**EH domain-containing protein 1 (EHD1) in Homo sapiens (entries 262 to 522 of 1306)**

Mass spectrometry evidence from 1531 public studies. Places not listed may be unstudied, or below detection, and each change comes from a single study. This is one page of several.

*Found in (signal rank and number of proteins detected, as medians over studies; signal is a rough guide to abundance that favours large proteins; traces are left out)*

- SKOV3-IP1 cells: no. 750 of 6300 (1 study)
- heart left ventricle: no. 600 of 4000 (4 studies, 480 to 1700)
- H1299 cells: no. 810 of 7300 (3 studies, 750 to 1500)
- AC16 cells: no. 770 of 6500 (2 studies, 450 to 1100)
- RPTEC/TERT1 cells: no. 550 of 3300 (2 studies, 520 to 590)
- ES-2 cells: no. 670 of 4800 (1 study)
- thoracic aorta: no. 790 of 6800 (1 study)
- SU.86.86 cells: no. 850 of 7900 (1 study)
- HK-2 cells: no. 650 of 4600 (2 studies, 530 to 770)
- PL45 cells: no. 480 of 2500 (1 study)
- Ramos cells: no. 650 of 4500 (5 studies, 330 to 800)
- HFFF-TERT fibroblasts (Homo sapiens with Human betaherpesvirus 5): no. 810 of 7000 (2 studies, 580 to 1000)
- HGEK-16 gingival keratinocytes (Homo sapiens with Aggregatibacter actinomycetemcomitans): no. 560 of 3300 (1 study)
- NUGC-4 cells: no. 470 of 2300 (1 study)
- monocytes (Homo sapiens with Zika virus): no. 520 of 2800 (1 study)
- mesangial cells: no. 810 of 6800 (1 study)
- Calu-3 cells (Homo sapiens with Severe acute respiratory syndrome coronavirus 2): no. 840 of 7400 (4 studies, 510 to 1600)
- THP-1 macrophages (Homo sapiens with Vaccinia virus): no. 830 of 7200 (1 study)
- adrenal medulla: no. 480 of 2400 (1 study)
- A-498 cells: no. 720 of 5300 (2 studies, 450 to 980)
- adrenal gland: no. 780 of 6300 (3 studies, 330 to 1400)
- A549-ACE2 cells (Homo sapiens with Severe acute respiratory syndrome coronavirus 2): no. 750 of 5700 (3 studies, 620 to 970)
- MDA-MB-436 cells: no. 400 of 1600 (1 study)
- PSN1 cells: no. 940 of 8900 (1 study)
- SCC61 cells: no. 570 of 3300 (1 study)
- HFE cells: no. 410 of 1700 (1 study)
- bone marrow-derived mesenchymal stromal cells: no. 260 of 650 (1 study)
- pancreatic ductal adenocarcinoma xenograft (Homo sapiens with Mus musculus): no. 530 of 2800 (1 study)
- HPNE cells: no. 710 of 4900 (1 study)
- peripheral blood AML blasts: no. 760 of 5500 (1 study)
- T cells: no. 620 of 3700 (7 studies, 480 to 1400)
- mesenchymal stem cells: no. 710 of 4800 (4 studies, 440 to 900)
- skull bone marrow: no. 680 of 4300 (1 study)
- aortic endothelial cells: no. 800 of 6100 (2 studies, 710 to 900)
- JSQ-3 cells: no. 590 of 3300 (1 study)
- N/TERT keratinocytes: no. 700 of 4700 (1 study)
- iris: no. 540 of 2800 (1 study)
- 143B cells: no. 690 of 4500 (1 study)
- tonsil: no. 620 of 3600 (2 studies, 370 to 870)
- ovary: no. 620 of 3600 (2 studies, 530 to 720)
- KM12L4a cells: no. 780 of 5600 (1 study)
- liver endothelial cells: no. 960 of 8400 (1 study)
- astrocytes (Homo sapiens with Severe acute respiratory syndrome coronavirus 2): no. 780 of 5600 (1 study)
- skin-derived mast cells: no. 670 of 4100 (1 study)
- left ventricle myocardium: no. 540 of 2700 (3 studies, 480 to 740)
- epidermal keratinocytes: no. 570 of 2900 (3 studies, 430 to 1200)
- gastric tumor tissue immune cells: no. 420 of 1600 (1 study)
- pancreatic stroma: no. 770 of 5300 (1 study)
- skin organoid epidermis: no. 880 of 7100 (1 study)
- T24 cells: no. 700 of 4400 (4 studies, 350 to 1100)
- stem cell-derived cardiomyocyte aggregates: no. 660 of 4000 (1 study)
- ileum: no. 630 of 3500 (1 study)
- gastric cancer cell lines: no. 920 of 7500 (1 study)
- microglia: no. 910 of 7200 (1 study)
- epithelial cells: no. 570 of 2900 (1 study)
- SeAx cells: no. 630 of 3500 (1 study)
- LP-1 cells: no. 970 of 8100 (1 study)
- CD8+ CAR-T cells: no. 860 of 6400 (1 study)
- iPSC-derived neural cells: no. 980 of 8300 (1 study)
- lung tumor: no. 750 of 4700 (5 studies, 320 to 1300)
- NCI-H1975 cells: no. 810 of 5500 (2 studies, 650 to 960)
- HaCaT cells: no. 550 of 2500 (9 studies, middle half 450 to 650)
- pancreatic cancer cells: no. 860 of 6300 (3 studies, 430 to 2600)
- CD34+ hematopoietic stem/progenitor cells: no. 910 of 7000 (1 study)
- T-ALL cells: no. 940 of 7500 (1 study)
- LN-229 cells: no. 590 of 2900 (1 study)
- anterior lens capsule: no. 810 of 5500 (1 study)
- colon: no. 720 of 4300 (8 studies, middle half 650 to 870)
- pancreatic stellate cells: no. 580 of 2800 (2 studies)
- lung adenocarcinoma cells: no. 930 of 7100 (2 studies, 680 to 1200)
- KURAMOCHI cells: no. 790 of 5100 (1 study)
- uterine fluid: no. 550 of 2400 (1 study)
- kidney cortex: no. 620 of 3100 (3 studies, 600 to 640)
- T2 cells: no. 760 of 4700 (1 study)
- ERα-CALUX cells: no. 770 of 4700 (1 study)
- umbilical vein endothelial cells: no. 720 of 4100 (6 studies, 520 to 1000)
- monocytes: no. 600 of 2900 (4 studies, 170 to 770)
- A431 cells: no. 880 of 6200 (4 studies, 460 to 1300)
- jejunal enterocytes: no. 880 of 6200 (1 study)
- colon mucosa: no. 690 of 3700 (4 studies, 530 to 920)
- hTERT-BJ-5ta fibroblasts: no. 540 of 2300 (1 study)
- meninges: no. 590 of 2800 (2 studies, 460 to 730)
- SiHa cells (Homo sapiens with Human papillomavirus type 16): no. 710 of 3900 (1 study)
- chorionic villi: no. 380 of 1100 (2 studies)
- JHOC-5 cells: no. 940 of 6900 (2 studies, 720 to 1200)
- BLM cells: no. 1000 of 7700 (1 study)
- HPAC cells: no. 560 of 2400 (3 studies, 550 to 700)
- glioblastoma tumor: no. 640 of 3100 (1 study)
- low-grade serous ovarian cancer cells: no. 660 of 3400 (1 study)
- bone marrow mesenchymal progenitor cells: no. 670 of 3500 (1 study)
- BT40 cells: no. 780 of 4600 (1 study)
- valve interstitial cells: no. 990 of 7600 (1 study)
- C3A cells: no. 670 of 3400 (1 study)
- midbrain organoids: no. 750 of 4400 (2 studies, 740 to 760)
- occipital artery: no. 740 of 4200 (1 study)
- melanoma: no. 980 of 7300 (3 studies, 650 to 1100)
- skull: no. 740 of 4200 (2 studies, 540 to 940)
- cortical organoids: no. 800 of 4900 (4 studies, 340 to 1000)
- HCA2 fibroblasts: no. 510 of 2000 (1 study)
- cerebellar cortex: no. 450 of 1500 (1 study)
- induced hepatocytes: no. 890 of 5900 (1 study)
- SNU-387 cells: no. 920 of 6300 (2 studies, 670 to 1200)
- HaCaT cells (Homo sapiens with Human alphaherpesvirus 1): no. 890 of 5800 (1 study)
- THP-1 macrophages: no. 810 of 4800 (8 studies, middle half 520 to 1000)
- LS180 cells: no. 1200 of 11000 (1 study)
- bronchoalveolar lavage fluid: no. 520 of 2000 (3 studies, 220 to 1200)
- renal proximal tubular epithelial cells (Homo sapiens with BK polyomavirus): no. 1000 of 7500 (1 study)
- mature monocyte-derived dendritic cells (Homo sapiens with human herpesvirus 1): no. 720 of 3800 (1 study)
- thymus: no. 650 of 3100 (1 study)
- induced neurons: no. 900 of 5900 (5 studies, 830 to 1600)
- bronchial epithelial cells: no. 720 of 3700 (3 studies, 300 to 740)
- Jurkat cells: no. 910 of 5900 (18 studies, middle half 820 to 1100)
- hepatic progenitor cells: no. 690 of 3400 (1 study)
- MOLT-4 cells: no. 880 of 5600 (2 studies, 780 to 990)
- mature monocyte-derived dendritic cells: no. 730 of 3800 (1 study)
- bone marrow reticulocytes: no. 500 of 1700 (1 study)
- oral squamous cell carcinoma: no. 800 of 4600 (1 study)
- U2OS cells: no. 840 of 5000 (19 studies, middle half 500 to 1200)
- MO3.13 cells: no. 530 of 2000 (3 studies, 390 to 860)
- renal proximal tubular epithelial cells: no. 1000 of 7500 (1 study)
- astrocytes (Homo sapiens with Human immunodeficiency virus 1 with Severe acute respiratory syndrome coronavirus 2): no. 900 of 5600 (1 study)
- A549-ACE2 cells: no. 910 of 5700 (3 studies, 620 to 1000)
- jejunal mucosa: no. 970 of 6400 (1 study)
- umbilical cord blood: no. 560 of 2200 (1 study)
- AGS cells: no. 880 of 5300 (3 studies, 730 to 1300)
- NCI-H292 cells: no. 550 of 2000 (1 study)
- occipital cortex: no. 750 of 3800 (1 study)
- LPS141 cells: no. 990 of 6600 (1 study)
- temporal lobe: no. 750 of 3800 (1 study)
- HGEK-16 gingival keratinocytes (Homo sapiens with Aggregatibacter aphrophilus): no. 700 of 3300 (1 study)
- pancreatic tumor: no. 870 of 5100 (4 studies, 790 to 1900)
- intestinal organoid monolayers (Homo sapiens with microbial community): no. 980 of 6300 (1 study)
- HSB-2 cells: no. 710 of 3300 (1 study)
- NIH:OVCAR-3 cells: no. 870 of 4900 (1 study)
- medulloblastoma: no. 1100 of 7700 (2 studies, 950 to 1200)
- CD4+ CAR-T cells: no. 880 of 5100 (1 study)
- LM3 cells: no. 900 of 5300 (1 study)
- parietal cortex: no. 760 of 3700 (1 study)
- left atrial appendage: no. 580 of 2200 (1 study)
- SW480 cells: no. 1000 of 6500 (9 studies, middle half 680 to 1500)
- glioblastoma stem cells: no. 730 of 3400 (1 study)
- mural thrombus: no. 520 of 1700 (1 study)
- H441 cells: no. 1100 of 7600 (3 studies, 1100 to 1500)
- HGEK-16 gingival keratinocytes (Homo sapiens with Aggregatibacter aphrophilus with Aggregatibacter actinomycetemcomitans): no. 720 of 3300 (1 study)
- drain fluid: no. 480 of 1500 (1 study)
- glomerulus: no. 540 of 1800 (4 studies, 440 to 660)
- U1 cells (Homo sapiens with Human immunodeficiency virus 1): no. 1000 of 6400 (1 study)
- iPSC-derived cortical neurons: no. 930 of 5500 (2 studies, 300 to 1600)
- leukemic stem/progenitor cells: no. 1100 of 7800 (1 study)
- PLB-985 cells: no. 970 of 5900 (1 study)
- SK-MEL-239 cells: no. 870 of 4700 (1 study)
- acute myeloid leukemia cells: no. 840 of 4300 (1 study)
- iPSC-derived macrophages: no. 860 of 4500 (4 studies, 700 to 2500)
- Capan-2 cells: no. 630 of 2400 (3 studies, 500 to 740)
- kidney: no. 710 of 3100 (8 studies, middle half 520 to 790)
- temporal cortex: no. 890 of 4800 (2 studies, 870 to 910)
- HepaRG cells: no. 610 of 2200 (3 studies, 520 to 830)
- Caki-2 cells: no. 590 of 2100 (2 studies, 550 to 630)
- MIA PaCa-2 cells: no. 920 of 5100 (11 studies, middle half 610 to 1200)
- 3D intestinal model (Homo sapiens with Entamoeba histolytica): no. 460 of 1200 (1 study)
- HT-29 cells: no. 1100 of 7100 (6 studies, 730 to 2100)
- peripheral blood leukocytes: no. 830 of 4100 (1 study)
- HL-60 cells: no. 880 of 4600 (6 studies, 620 to 1100)
- H1688 cells: no. 610 of 2200 (1 study)
- glioma stem cells: no. 1100 of 7000 (3 studies, 260 to 1200)
- breast: no. 670 of 2600 (5 studies, 500 to 930)
- KG-1 cells: no. 1000 of 6000 (1 study)
- lung alveoli: no. 540 of 1700 (1 study)
- SW620 cells: no. 1100 of 6500 (5 studies, 800 to 1700)
- adipose-derived stem cells: no. 740 of 3100 (1 study)
- HGEK-16 gingival keratinocytes: no. 740 of 3100 (1 study)
- monocyte-derived mature dendritic cells: no. 830 of 3900 (1 study)
- HPDE cells: no. 670 of 2500 (1 study)
- HFF-1 cells (Homo sapiens with Monkeypox virus): no. 730 of 3000 (1 study)
- SW48 cells: no. 770 of 3400 (1 study)
- bone marrow plasma cells: no. 880 of 4400 (2 studies, 770 to 1000)
- premotor cortex: no. 810 of 3700 (1 study)
- astrocytes: no. 840 of 4000 (3 studies, 790 to 1300)
- naive pluripotent stem cells: no. 880 of 4300 (1 study)
- hippocampal graft (Homo sapiens with Mus musculus): no. 1200 of 7600 (1 study)
- iPSC-derived cardiomyocytes: no. 910 of 4600 (8 studies, middle half 550 to 1000)
- pancreatic duct-like organoids: no. 960 of 5200 (2 studies, 730 to 1200)
- urinary bladder: no. 910 of 4600 (1 study)
- iPSC-derived neuronal cells: no. 1200 of 7600 (1 study)
- breast cell lines: no. 650 of 2300 (1 study)
- OCI cells: no. 720 of 2900 (1 study)
- transplanted colon organoids: no. 920 of 4700 (1 study)
- K562 cells: no. 1100 of 6000 (22 studies, middle half 780 to 1300)
- enteroids: no. 1100 of 6300 (1 study)
- bile: no. 610 of 2000 (2 studies, 510 to 720)
- H1792 cells: no. 730 of 2900 (1 study)
- MM6 cells: no. 1000 of 5900 (1 study)
- THP-1 cells (Homo sapiens with Semliki Forest virus): no. 960 of 4900 (1 study)
- reticulocytes: no. 470 of 1200 (1 study)
- SW480 and SW620 cells: no. 830 of 3700 (1 study)
- interventricular septum: no. 1000 of 5400 (1 study)
- HMEC-1 cells: no. 800 of 3300 (1 study)
- differentiated neural progenitor cells: no. 1100 of 5900 (1 study)
- pluripotent stem cell-derived neurons: no. 880 of 4100 (1 study)
- iPSC-derived cardiac cells: no. 1100 of 6800 (1 study)
- glomeruli: no. 480 of 1200 (4 studies, 120 to 680)
- SCC13 cells: no. 910 of 4400 (1 study)
- pancreatic tumor stroma: no. 610 of 1900 (1 study)
- medulloblastoma tumor: no. 1300 of 8300 (1 study)
- KARPAS-45 cells: no. 800 of 3400 (1 study)
- iPSC-derived neurons: no. 1100 of 6600 (5 studies, 880 to 1700)
- metastatic pancreatic ductal adenocarcinoma tumor: no. 1200 of 7000 (1 study)
- HT-1080 cells: no. 990 of 5000 (5 studies, 630 to 1700)
- femoral artery: no. 840 of 3600 (1 study)
- sputum: no. 660 of 2200 (2 studies, 300 to 1000)
- EOL-1 cells: no. 1100 of 5900 (1 study)
- synovial membrane: no. 1200 of 7000 (1 study)
- HEK293A cells: no. 930 of 4400 (1 study)
- CD34+ bone marrow cells: no. 900 of 4100 (1 study)
- GP2d cells: no. 1100 of 6200 (1 study)
- 1BR3-hTERT cells: no. 1200 of 7400 (1 study)
- RERF-LC-KJ cells: no. 810 of 3300 (1 study)
- SK-MEL-2 cells: no. 1200 of 6600 (1 study)
- MelJuSo cells: no. 1000 of 5000 (2 studies, 630 to 1400)
- SUIT-2.028 cells: no. 590 of 1700 (1 study)
- Merkel cell carcinoma xenograft tumor (Homo sapiens with Mus musculus): no. 1500 of 11000 (1 study)
- A375R cells: no. 1100 of 5600 (1 study)
- thyroid: no. 630 of 1900 (3 studies, 580 to 870)
- OCI-AML2 cells: no. 1000 of 5200 (2 studies, 1000 to 1100)
- ME-1 cells: no. 1100 of 5800 (1 study)
- ovarian tumor: no. 1200 of 7300 (3 studies, 890 to 1400)
- cancer cell lines: no. 1200 of 6900 (2 studies, 330 to 2100)
- jejunal enteroids: no. 1200 of 6700 (1 study)
- stem cell-derived islets: no. 990 of 4700 (1 study)
- pancreatic ductal adenocarcinoma cells: no. 550 of 1400 (1 study)
- glioblastoma cells: no. 1000 of 5000 (6 studies, 640 to 1900)
- VCaP cells: no. 1200 of 7100 (1 study)
- IGROV1 cells: no. 1000 of 5200 (1 study)
- SK-OV-3 cells: no. 960 of 4400 (4 studies, 300 to 1100)
- NCI-H2030 cells: no. 1100 of 5600 (2 studies, 580 to 1600)
- craniopharyngioma: no. 880 of 3600 (1 study)
- Mono-Mac-6 cells: no. 1100 of 6000 (1 study)
- myotubes: no. 740 of 2500 (3 studies, 430 to 800)
- blood plasma: no. 490 of 1100 (2 studies, 410 to 570)
- sonicate fluid: no. 770 of 2700 (1 study)
- colon goblet cells: no. 1200 of 6800 (1 study)
- NUGC cells: no. 700 of 2200 (1 study)
- mature monocyte-derived dendritic cells (Homo sapiens with human herpesvirus 2): no. 910 of 3800 (1 study)
- OVCAR-3 cells: no. 1300 of 7300 (3 studies, 1200 to 2900)
- CaOV3 cells: no. 1000 of 5000 (1 study)
- pericytes: no. 1200 of 6500 (1 study)
- mammary gland: no. 450 of 950 (1 study)
- iPSC-derived astrocytes: no. 1200 of 6800 (3 studies, 520 to 1600)
- UT-7 cells: no. 1100 of 5900 (1 study)
- MKN cells: no. 700 of 2200 (1 study)
- SNU-423 cells: no. 1200 of 6600 (1 study)
- breast tumor: no. 950 of 4100 (7 studies, 460 to 2200)
- appendix: no. 670 of 2000 (1 study)
- A673 cells: no. 1100 of 5900 (2 studies, 820 to 1500)
- CD4+ T cells: no. 1300 of 7700 (3 studies, 260 to 2500)
- menstrual blood-derived mesenchymal stem cells: no. 540 of 1300 (1 study)
- infected red blood cells (Plasmodium falciparum with Homo sapiens): no. 660 of 1900 (1 study)
- prefrontal cortex: no. 1400 of 8500 (1 study)
- cardiac microtissue: no. 870 of 3300 (1 study)
- HCT116 cells: no. 1100 of 4900 (33 studies, middle half 840 to 1200)
- intestinal organoids: no. 520 of 1200 (2 studies, 460 to 580)